Title: Macaca mulatta HTRA2 – Serine protease HTRA2, mitochondrial

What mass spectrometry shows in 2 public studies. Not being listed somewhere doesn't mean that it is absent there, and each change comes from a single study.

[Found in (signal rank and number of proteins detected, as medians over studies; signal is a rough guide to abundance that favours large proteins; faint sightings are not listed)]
• adrenal gland  no. 890 of 7100 (1 study)
• kidney  no. 1000 of 5900 (1 study)
• skin of back  no. 1300 of 5300 (1 study)
• fallopian tube  no. 1500 of 6400 (1 study)
• supramarginal gyrus  no. 1500 of 6200 (1 study)
• heart  no. 1100 of 3300 (1 study)
• superior temporal gyrus  no. 1600 of 6000 (1 study)
• thymus  no. 1700 of 6800 (1 study)
• hypothalamus  no. 1600 of 6100 (1 study)
• hippocampus  no. 1600 of 5800 (1 study)
• pancreas  no. 1600 of 5300 (1 study)
• frontal pole  no. 1700 of 6000 (1 study)
• ileocecum  no. 1700 of 5300 (1 study)
• thyroid gland  no. 1600 of 5000 (1 study)
• cecum  no. 2000 of 6500 (1 study)
• pituitary gland  no. 2100 of 7200 (1 study)
• ovary  no. 1700 of 4400 (1 study)
• spleen  no. 2100 of 6400 (1 study)
• stomach  no. 2100 of 6600 (1 study)
• aortic arch  no. 1800 of 4800 (1 study)
• lung  no. 2100 of 6200 (1 study)
• seminal plasma  no. 1100 of 1600 (1 study)
• uterus  no. 1900 of 4800 (1 study)
• liver  no. 1900 of 4900 (1 study)
• duodenum  no. 2100 of 5900 (1 study)
• carotid artery  no. 2000 of 4500 (1 study)
• femoral vein  no. 1800 of 3300 (1 study)
• facial skin  no. 1800 of 3400 (1 study)
• femoral artery  no. 2000 of 3500 (1 study)